Ribonuclease G (rng) in Escherichia coli

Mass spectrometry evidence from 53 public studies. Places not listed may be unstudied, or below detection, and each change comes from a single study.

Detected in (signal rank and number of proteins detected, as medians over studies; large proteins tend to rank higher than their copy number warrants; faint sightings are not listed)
cultured cells (Escherichia coli with Escherichia virus T7)  rank 820 of 2700 (1 study)
cultured cells (Escherichia coli with Piromyces finnis)  rank 740 of 1600 (1 study)
cultured cells  rank 940 of 1900 (44 studies, middle half 760 to 1100)
biofilm  rank 1100 of 2100 (2 studies, 890 to 1400)
cultured cells (Escherichia coli with Escherichia phage hildybeyeler)  rank 1300 of 2400 (1 study)

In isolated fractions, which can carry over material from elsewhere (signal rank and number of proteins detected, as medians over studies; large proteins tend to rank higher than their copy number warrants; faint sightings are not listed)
cultured cells, 50S ribosomal subunits  rank 89 of 560 (1 study)
cultured cells, OOPS interphase  rank 110 of 470 (1 study)
culture medium (Escherichia phage lambda with Escherichia coli)  rank 330 of 1500 (1 study)
cultured cells, soluble high molecular weight fraction  rank 440 of 1800 (1 study)

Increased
periplasmic hGH production (Hbp signal peptide) vs empty vector, in Escherichia coli W3110 Δrha cells carrying a rhamnose-inducible expression vector, grown in LB: 1.9x (n=3)
early stationary phase vs exponential phase, in OOPS interphase (protein-RNA adducts) from UV-cross-linked Escherichia coli K-12 DH5α cells grown in M9LB medium: 1.4x (n=3)
hfq deletion vs wild type, in Escherichia coli K-12 MG1655 cells grown in Gutnick minimal medium and nitrogen-starved for 24 h: 2x (n=3)

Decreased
editing-deficient IleRS vs wild-type IleRS, both with clpB deletion and valine added, in Escherichia coli K-12 cells: 1.5x (n=4)
valine added vs no addition, editing-deficient IleRS, in Escherichia coli K-12 cells: 1.6x (n=4)

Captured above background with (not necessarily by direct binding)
Resc4 pull-down vs column without bait, in soluble lysate of Escherichia coli on Ni-NTA columns: 3.7x (n=2)